Streptococcus pneumoniae Threonine--tRNA ligase (thrS)

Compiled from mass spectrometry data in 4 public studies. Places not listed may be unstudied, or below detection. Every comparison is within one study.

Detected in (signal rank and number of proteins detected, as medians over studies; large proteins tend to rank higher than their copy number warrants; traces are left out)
  cultured cells | no. 220 of 1100 (4 studies, 120 to 350)

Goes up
  RPMI with glucose vs serum, in cultures of Streptococcus pneumoniae strain 4559: 1.8x (n=6)
  RPMI with galactose vs serum, in cultures of Streptococcus pneumoniae strain 4559: 1.6x (n=6)